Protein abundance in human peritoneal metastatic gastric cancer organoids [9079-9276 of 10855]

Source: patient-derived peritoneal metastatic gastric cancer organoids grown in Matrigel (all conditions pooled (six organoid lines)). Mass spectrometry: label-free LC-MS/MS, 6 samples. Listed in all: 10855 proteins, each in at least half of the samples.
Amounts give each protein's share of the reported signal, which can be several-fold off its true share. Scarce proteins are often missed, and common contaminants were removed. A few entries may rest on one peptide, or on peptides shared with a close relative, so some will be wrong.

symbol	share (ppm)	detected_in
ADGRA3	3.4	6/6
LGALS7	3.4	4/6
PCDHB8	3.4	4/6
ZBTB14	3.4	6/6
DNAL4	3.4	6/6
MSRB1	3.4	4/6
CDK19	3.4	6/6
PPFIA3	3.4	6/6
MAPK7	3.4	6/6
PPARGC1B	3.4	6/6
TTC22	3.4	6/6
DNASE1	3.4	4/6
F2RL1	3.4	6/6
ACAP3	3.4	5/6
MYBPC1	3.4	6/6
MYO1F	3.4	5/6
RBM20	3.4	4/6
HAAO	3.4	5/6
CUEDC2	3.4	5/6
PSEN2	3.4	6/6
SLC28A3	3.4	4/6
C1QA	3.4	3/6
DGCR2	3.4	6/6
ATRNL1	3.4	5/6
SRR	3.4	6/6
WWC2	3.4	6/6
YAE1	3.4	5/6
RAD51C	3.4	5/6
MINDY2	3.4	6/6
XK	3.4	4/6
SLC25A14	3.4	4/6
NUDT7	3.4	5/6
OMD	3.4	5/6
IFT52	3.4	4/6
APOBR	3.4	6/6
DOCK8	3.4	6/6
GATA4	3.4	6/6
BTN3A3	3.4	6/6
GLTPD2	3.4	6/6
SP140L	3.3	6/6
SPARCL1	3.3	5/6
ULK1	3.3	6/6
AKIP1	3.3	4/6
ARL13B	3.3	5/6
CSGALNACT2	3.3	6/6
SDCCAG8	3.3	6/6
MARK4	3.3	6/6
NUDT22	3.3	6/6
HCFC2	3.3	6/6
PPARG	3.3	4/6
EREG	3.3	4/6
RANGRF	3.3	5/6
USP53	3.3	6/6
SALL4	3.3	4/6
TOB2	3.3	6/6
MAP3K21	3.3	6/6
GPSM1	3.3	5/6
ZNF776	3.3	6/6
PHLDB1	3.3	6/6
IRAG2	3.3	5/6
HYAL1	3.3	5/6
MPND	3.3	6/6
TPK1	3.3	5/6
RNPEPL1	3.3	6/6
TXNDC16	3.3	6/6
ARHGAP42	3.3	6/6
MAP9	3.3	4/6
DMPK	3.3	5/6
FEZ2	3.3	6/6
ABCA2	3.3	6/6
TRIM68	3.3	6/6
OSBPL7	3.3	6/6
GNA15	3.3	5/6
FADS3	3.3	5/6
AOC3	3.3	5/6
QPCT	3.3	4/6
TMEM219	3.3	6/6
HENMT1	3.3	5/6
DCBLD2	3.3	3/6
DCBLD1	3.3	6/6
PXYLP1	3.3	6/6
UMAD1	3.3	5/6
THSD7A	3.3	4/6
TMEM231	3.3	5/6
COA4	3.3	6/6
RNF26	3.3	6/6
CRTC3	3.3	6/6
CT45A10	3.3	5/6
ANKRD35	3.3	6/6
TFCP2L1	3.3	5/6
C11orf52	3.3	5/6
ZMYM6	3.3	5/6
ARSK	3.3	5/6
GID4	3.3	5/6
CAMK2A	3.3	6/6
TET2	3.3	5/6
LMLN	3.3	5/6
ZNF12	3.3	6/6
LIPG	3.3	6/6
UBOX5	3.3	6/6
METTL18	3.3	6/6
CTSF	3.3	6/6
HOMER3	3.3	5/6
SARM1	3.2	5/6
CASP8AP2	3.2	6/6
SLC35C2	3.2	6/6
PROX1	3.2	5/6
FCHSD2	3.2	4/6
CNTLN	3.2	5/6
DYNLT2B	3.2	6/6
AREG	3.2	4/6
KCTD12	3.2	6/6
KDM6B	3.2	6/6
AFAP1L2	3.2	5/6
IL2RG	3.2	3/6
DEGS2	3.2	5/6
GAB1	3.2	5/6
SKA1	3.2	5/6
FAM135A	3.2	6/6
MSANTD2	3.2	6/6
HACE1	3.2	6/6
TPRXL	3.2	5/6
RASA4	3.2	6/6
BBS4	3.2	6/6
SLC25A38	3.2	5/6
TMEM39B	3.2	5/6
ZNF526	3.2	6/6
PLA2G12A	3.2	6/6
TNFSF15	3.2	5/6
AGPAT4	3.2	4/6
SAMD12	3.2	6/6
LZTS3	3.2	6/6
PNMA1	3.2	6/6
MAPK8IP3	3.2	6/6
ZC4H2	3.2	4/6
CDC25C	3.2	4/6
ZBED5	3.2	6/6
IL17RB	3.2	5/6
FRS2	3.2	5/6
AMMECR1L	3.2	6/6
ROBO1	3.2	5/6
CAMK1	3.2	5/6
MUC19	3.2	5/6
PIMREG	3.2	4/6
NCOA1	3.2	5/6
MMACHC	3.2	4/6
CEP164	3.2	6/6
PTPRM	3.2	5/6
RAB15	3.2	6/6
PWWP3A	3.2	6/6
ZNF865	3.2	6/6
C19orf25	3.2	6/6
ZMAT5	3.2	6/6
FGGY	3.2	6/6
C3orf18	3.2	6/6
CFLAR	3.2	4/6
MCM8	3.2	5/6
BCAM	3.2	6/6
N4BP3	3.2	6/6
SFR1	3.1	5/6
FUT1	3.1	6/6
DTWD1	3.1	6/6
SCN2A	3.1	6/6
E4F1	3.1	6/6
CYP2W1	3.1	4/6
CACFD1	3.1	5/6
CRY2	3.1	6/6
ZNF219	3.1	5/6
SNAPC1	3.1	5/6
POC1A	3.1	6/6
LSAMP	3.1	5/6
ALPI	3.1	6/6
CIITA	3.1	5/6
MAGEA3	3.1	3/6
TRAF3IP1	3.1	6/6
CXCL8	3.1	5/6
IFNAR1	3.1	6/6
HASPIN	3.1	5/6
SLC35E2B	3.1	6/6
ASPHD1	3.1	4/6
COL3A1	3.1	6/6
MEX3C	3.1	5/6
UNC13C	3.1	5/6
ZNF552	3.1	6/6
MARCHF7	3.1	6/6
FICD	3.1	6/6
TRPM1	3.1	6/6
KDM8	3.1	6/6
DEPDC1B	3.1	5/6
PTTG1	3.1	5/6
MASP2	3.1	6/6
MACIR	3.1	6/6
USP1	3.1	6/6
PDK2	3.1	6/6
RCN3	3.1	5/6
ANGPTL2	3.1	5/6
FAM199X	3.1	6/6
RNF139	3.1	5/6